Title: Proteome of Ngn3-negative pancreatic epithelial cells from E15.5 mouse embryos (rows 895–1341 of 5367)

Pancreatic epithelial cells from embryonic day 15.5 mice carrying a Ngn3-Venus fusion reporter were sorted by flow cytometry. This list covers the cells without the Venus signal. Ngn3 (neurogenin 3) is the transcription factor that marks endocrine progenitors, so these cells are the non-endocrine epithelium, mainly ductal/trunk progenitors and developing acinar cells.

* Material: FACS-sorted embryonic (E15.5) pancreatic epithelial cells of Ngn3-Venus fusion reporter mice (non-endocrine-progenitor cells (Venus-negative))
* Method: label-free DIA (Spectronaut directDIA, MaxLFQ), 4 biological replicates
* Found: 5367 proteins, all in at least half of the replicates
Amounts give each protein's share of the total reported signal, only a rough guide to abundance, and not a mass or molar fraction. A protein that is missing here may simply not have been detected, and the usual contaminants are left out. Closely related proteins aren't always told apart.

* Vrk1: 170 ppm
* Lamb1: 170 ppm
* Ddx6: 170 ppm
* Txnrd1: 170 ppm
* Atp1b1: 170 ppm
* Tyms: 170 ppm
* Sh3bgrl: 170 ppm
* Slc25a11: 170 ppm
* Nenf: 170 ppm
* Eif2s2: 170 ppm
* Sec11a: 170 ppm
* Smc2: 170 ppm
* Adi1: 170 ppm
* Cops5: 170 ppm
* Prkar1a: 170 ppm
* Hcfc1: 170 ppm
* Nans: 170 ppm
* Eci1: 170 ppm
* Edf1: 170 ppm
* Blvrb: 170 ppm
* Gfpt1: 170 ppm
* Akr1a1: 170 ppm
* Krt7: 170 ppm
* Shmt1: 170 ppm
* Rtcb: 170 ppm
* Nup155: 170 ppm
* Cfdp1: 170 ppm
* Try10: 170 ppm
* Npepps: 170 ppm
* Ndufb5: 170 ppm
* Actr2: 170 ppm
* Proser2: 170 ppm
* Sae1: 160 ppm
* Dbt: 160 ppm
* Xpo1: 160 ppm
* Dhx15: 160 ppm
* Ctps1: 160 ppm
* Sec22b: 160 ppm
* Sf3a2: 160 ppm
* Rpa1: 160 ppm
* Psip1: 160 ppm
* Gsn: 160 ppm
* Cdk4: 160 ppm
* Sorl1: 160 ppm
* Marcksl1: 160 ppm
* Aldh6a1: 160 ppm
* Dynll2: 160 ppm
* G6pdx: 160 ppm
* Nherf1: 160 ppm
* Nrdc: 160 ppm
* Pcbd2: 160 ppm
* Snw1: 160 ppm
* Celf2: 160 ppm
* Ddah2: 160 ppm
* Mlec: 160 ppm
* Atox1: 160 ppm
* Aprt: 160 ppm
* Cda: 160 ppm
* Carhsp1: 160 ppm
* Ubqln2: 160 ppm
* Aco1: 160 ppm
* Ppp2r2a: 160 ppm
* Larp1: 160 ppm
* Akr1c19: 160 ppm
* Ube2c: 160 ppm
* Sod2: 150 ppm
* Lsm4: 150 ppm
* Phf5a: 150 ppm
* Tcea1: 150 ppm
* Bsg: 150 ppm
* Numa1: 150 ppm
* Nsf: 150 ppm
* Pfdn1: 150 ppm
* Septin11: 150 ppm
* Chmp4b: 150 ppm
* Ppic: 150 ppm
* Grb2: 150 ppm
* Ndufs6: 150 ppm
* Srsf5: 150 ppm
* Pmpca: 150 ppm
* Hsph1: 150 ppm
* Ergic1: 150 ppm
* Slc35a4: 150 ppm
* Eppk1: 150 ppm
* Lars1: 150 ppm
* Snrpb2: 150 ppm
* Srsf9: 150 ppm
* Nfu1: 150 ppm
* Nop56: 150 ppm
* Nolc1: 150 ppm
* Pdia5: 150 ppm
* Akr7a2: 150 ppm
* Rps26: 150 ppm
* Ptms: 150 ppm
* Ap2a2: 150 ppm
* Sap18: 150 ppm
* Isoc1: 150 ppm
* Bin1: 150 ppm
* Pigs: 150 ppm
* Ppil1: 150 ppm
* Etf1: 150 ppm
* Blvra: 150 ppm
* Rtn4: 150 ppm
* Cops4: 150 ppm
* Scp2: 150 ppm
* Spcs3: 150 ppm
* Tpm2: 150 ppm
* Ndufa2: 150 ppm
* Csnk2b: 150 ppm
* Tomm20: 150 ppm
* Nudt19: 140 ppm
* Rab2b: 140 ppm
* Pak2: 140 ppm
* Coro1b: 140 ppm
* Serpinb6: 140 ppm
* Adss2: 140 ppm
* Nars1: 140 ppm
* Atad3a: 140 ppm
* Hp1bp3: 140 ppm
* Snrpc: 140 ppm
* Cherp: 140 ppm
* Polr2b: 140 ppm
* Acadl: 140 ppm
* Pdcd6: 140 ppm
* Eps8l2: 140 ppm
* Ppat: 140 ppm
* Napa: 140 ppm
* Dync1i2: 140 ppm
* Gyg1: 140 ppm
* Uchl3: 140 ppm
* Chchd3: 140 ppm
* Ldhb: 140 ppm
* Gorasp2: 140 ppm
* Cand1: 140 ppm
* Scarb2: 140 ppm
* Srp54: 140 ppm
* Rnaseh2c: 140 ppm
* Pycr3: 140 ppm
* Eif5: 140 ppm
* Cald1: 140 ppm
* Plin3: 140 ppm
* Prdx5: 140 ppm
* Acadm: 140 ppm
* Lamp2: 140 ppm
* Ttll12: 140 ppm
* Prrc2c: 140 ppm
* Dcakd: 140 ppm
* Hsd17b10: 140 ppm
* Snrnp70: 140 ppm
* Snx2: 140 ppm
* Sh3gl1: 140 ppm
* Cstf2: 140 ppm
* Nup133: 140 ppm
* Mogs: 140 ppm
* Myo5a: 140 ppm
* Gm21992: 140 ppm
* Lin7c: 140 ppm
* Alcam: 140 ppm
* Twf1: 140 ppm
* Rad23a: 130 ppm
* Ugp2: 130 ppm
* Ap2a1: 130 ppm
* Lta4h: 130 ppm
* Nap1l1: 130 ppm
* Tra2a: 130 ppm
* Smc1a: 130 ppm
* Cdk11b: 130 ppm
* Spink1: 130 ppm
* Pfas: 130 ppm
* Rfc2: 130 ppm
* Mrfap1: 130 ppm
* Tcerg1: 130 ppm
* Rae1: 130 ppm
* Gusb: 130 ppm
* Rab10: 130 ppm
* Selenof: 130 ppm
* Igf2bp2: 130 ppm
* Snx3: 130 ppm
* Ipo7: 130 ppm
* Mki67: 130 ppm
* Pdcd6ip: 130 ppm
* Dnajc8: 130 ppm
* Mtpn: 130 ppm
* Vdac3: 130 ppm
* Ptk7: 130 ppm
* Ociad1: 130 ppm
* Nup98: 130 ppm
* Dnajc3: 130 ppm
* Irf2bp2: 130 ppm
* Uso1: 130 ppm
* Gcat: 130 ppm
* Afp: 130 ppm
* Dsp: 130 ppm
* Actr1a: 130 ppm
* Pdcd5: 130 ppm
* F11r: 130 ppm
* Idi1: 130 ppm
* Ap2b1: 130 ppm
* P4ha1: 130 ppm
* Acat1: 130 ppm
* Pdlim1: 130 ppm
* Syne2: 130 ppm
* Smarce1: 130 ppm
* Arcn1: 130 ppm
* Pdcd10: 130 ppm
* Ak1: 130 ppm
* Poldip2: 130 ppm
* Snrnp40: 130 ppm
* Nudt3: 130 ppm
* Igbp1: 130 ppm
* Ralb: 120 ppm
* Dhfr: 120 ppm
* Aldh7a1: 120 ppm
* Psme3: 120 ppm
* Tmod3: 120 ppm
* Bpnt2: 120 ppm
* Aifm1: 120 ppm
* Abcd3: 120 ppm
* Lypla2: 120 ppm
* Ncaph: 120 ppm
* Prpf31: 120 ppm
* Sdf2l1: 120 ppm
* Snx6: 120 ppm
* Tial1: 120 ppm
* Trir: 120 ppm
* Sort1: 120 ppm
* Kmt2d: 120 ppm
* Faf2: 120 ppm
* Fxr1: 120 ppm
* Ncstn: 120 ppm
* Naxe: 120 ppm
* Cpb1: 120 ppm
* Pfn2: 120 ppm
* Rpl36a: 120 ppm
* Srsf11: 120 ppm
* Clic4: 120 ppm
* Sec24d: 120 ppm
* Ranbp2: 120 ppm
* Trmt6: 120 ppm
* Snx5: 120 ppm
* Nop16: 120 ppm
* Uchl1: 120 ppm
* Ppif: 120 ppm
* Dbi: 120 ppm
* Ilf2: 120 ppm
* Bola1: 120 ppm
* Ppp2r1b: 120 ppm
* Tmpo: 120 ppm
* Prep: 120 ppm
* U2surp: 120 ppm
* Mgst1: 120 ppm
* Asph: 120 ppm
* Thrap3: 120 ppm
* Znf207: 120 ppm
* Cgn: 120 ppm
* Map4: 120 ppm
* Afdn: 120 ppm
* Ubtf: 120 ppm
* Macf1: 120 ppm
* Pdhb: 120 ppm
* ENSEMBL:ENSBTAP00000024462, taurus) 47 kDa protein: 120 ppm
* Srp68: 120 ppm
* Ubap2l: 120 ppm
* Csrp2: 120 ppm
* Ubxn7: 120 ppm
* Sucla2: 120 ppm
* Prrc1: 120 ppm
* Cpne1: 120 ppm
* Yars: 120 ppm
* Ndufb6: 110 ppm
* Safb2: 110 ppm
* Nfix: 110 ppm
* Ugt2b34: 110 ppm
* Mrps22: 110 ppm
* Timm13: 110 ppm
* Vps26a: 110 ppm
* Cnot1: 110 ppm
* Znf326: 110 ppm
* Ppp1r7: 110 ppm
* Mat2b: 110 ppm
* Dnm1l: 110 ppm
* Pfdn2: 110 ppm
* Ssbp3: 110 ppm
* Cdc37: 110 ppm
* Prmt1: 110 ppm
* Fkbp10: 110 ppm
* Ap2s1: 110 ppm
* Ipo9: 110 ppm
* Bola2: 110 ppm
* Ivd: 110 ppm
* Rpa2: 110 ppm
* Cstf1: 110 ppm
* Ube2e1: 110 ppm
* Lrrc47: 110 ppm
* Mtrex: 110 ppm
* Naa15: 110 ppm
* Gsta4: 110 ppm
* Arglu1: 110 ppm
* Hpcal1: 110 ppm
* Hdhd2: 110 ppm
* Naa10: 110 ppm
* Ckb: 110 ppm
* Snx1: 110 ppm
* M6pr: 110 ppm
* Vps25: 110 ppm
* Stt3b: 110 ppm
* Crk: 110 ppm
* Edc4: 110 ppm
* Nup107: 110 ppm
* Nup50: 110 ppm
* Clca3a1: 110 ppm
* Ubap2: 110 ppm
* Psmd9: 110 ppm
* Top1: 110 ppm
* Ggh: 110 ppm
* Col18a1: 110 ppm
* Atp5me: 110 ppm
* Gpd2: 110 ppm
* Eif2a: 110 ppm
* Nop58: 110 ppm
* Mrpl12: 110 ppm
* Ap3b1: 110 ppm
* Dnmt3a: 110 ppm
* Eloc: 110 ppm
* Septin2: 110 ppm
* Pafah1b1: 110 ppm
* Peg3: 110 ppm
* Hpf1: 110 ppm
* Cox6a1: 110 ppm
* Trappc3: 110 ppm
* Cndp2: 110 ppm
* Txndc9: 110 ppm
* Ctnnbl1: 110 ppm
* Qars1: 110 ppm
* Tpp2: 110 ppm
* Ppp3cb: 110 ppm
* Rala: 110 ppm
* Abhd11: 110 ppm
* Nipsnap2: 110 ppm
* Elp2: 110 ppm
* Ncoa5: 110 ppm
* Mccc2: 110 ppm
* Macroh2a2: 110 ppm
* Swi5: 110 ppm
* Trmt2a: 110 ppm
* Rbm10: 110 ppm
* Pepd: 100 ppm
* Serpini2: 100 ppm
* Sec23b: 100 ppm
* Dad1: 100 ppm
* Sfxn1: 100 ppm
* Urod: 100 ppm
* Pcnp: 100 ppm
* Creld2: 100 ppm
* ENSEMBL:ENSBTAP00000018229, taurus) 54 kDa protein: 100 ppm
* Lima1: 100 ppm
* Smarcd2: 100 ppm
* Son: 100 ppm
* Stxbp2: 100 ppm
* Rnaseh2a: 100 ppm
* Ugdh: 100 ppm
* Pold2: 100 ppm
* Emc4: 100 ppm
* Dusp9: 100 ppm
* Gmfb: 100 ppm
* Prpf4: 100 ppm
* Zc3h15: 100 ppm
* Ppme1: 100 ppm
* Supt6h: 100 ppm
* Gmppb: 100 ppm
* Hmgcs1: 100 ppm
* Sec23ip: 100 ppm
* Bccip: 100 ppm
* Ppp1cb: 100 ppm
* Mrps28: 100 ppm
* Adam10: 100 ppm
* Ambp: 100 ppm
* Skic8: 100 ppm
* Wdr77: 100 ppm
* Farsb: 100 ppm
* Mmaa: 100 ppm
* Rida: 100 ppm
* Carm1: 100 ppm
* Pelp1: 100 ppm
* Nup205: 100 ppm
* Ndrg1: 100 ppm
* Ptpn11: 100 ppm
* Qki: 100 ppm
* Prmt5: 100 ppm
* Adprh: 100 ppm
* Ndufb7: 100 ppm
* Dbnl: 100 ppm
* Selenoh: 100 ppm
* Pdlim5: 100 ppm
* Cul7: 100 ppm
* Surf4: 99 ppm
* Clpp: 99 ppm
* Pgp: 99 ppm
* Mettl26: 99 ppm
* Faf1: 99 ppm
* Cdc26: 99 ppm
* Ccar1: 99 ppm
* Bcat2: 99 ppm
* Slc7a5: 99 ppm
* Ddc: 98 ppm
* Psme2: 98 ppm
* Api5: 98 ppm
* Arid1a: 98 ppm
* Metap1: 98 ppm
* Pin4: 98 ppm
* Acsf2: 98 ppm
* Crtap: 97 ppm
* Mtco1: 97 ppm
* Ndufs8: 97 ppm
* Ncald: 97 ppm
* Pycr2: 97 ppm
* Copz1: 97 ppm
* Tbcb: 96 ppm
* Abcf1: 96 ppm
* Col1a2: 96 ppm
* Mars1: 96 ppm
* Tln2: 96 ppm
* Ndufs2: 96 ppm
* Emc2: 95 ppm
* Sf1: 95 ppm
* Tpd52l2: 95 ppm
* Tnks1bp1: 95 ppm
* Srprb: 95 ppm
* Aldh4a1: 95 ppm
* Epb41l3: 95 ppm
* Pawr: 95 ppm
* Tfrc: 95 ppm
* Ogfr: 95 ppm
* Ptcd3: 95 ppm
* Atp13a1: 95 ppm
* Cops3: 94 ppm
* Nt5dc2: 94 ppm
* Rbx1: 94 ppm
* Denr: 94 ppm
* Smc3: 94 ppm
* Basp1: 94 ppm
* Mrps34: 93 ppm
* Tbl1xr1: 93 ppm
* Atxn2l: 93 ppm
* Arpc1b: 92 ppm
* Dnm2: 92 ppm
* Mrps16: 92 ppm